Title: IL1RAP (Interleukin 1 receptor accessory protein), Chlorocebus sabaeus

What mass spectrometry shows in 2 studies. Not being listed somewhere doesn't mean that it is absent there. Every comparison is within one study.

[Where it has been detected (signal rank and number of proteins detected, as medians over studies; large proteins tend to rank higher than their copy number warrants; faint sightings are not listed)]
Vero E6 cells [rank 3800 of 6100 (1 study)]
Vero E6 cells (Chlorocebus sabaeus with Severe acute respiratory syndrome coronavirus 2) [rank 4200 of 6100 (1 study)]
COS-7 cells [rank 5500 of 7900 (1 study)]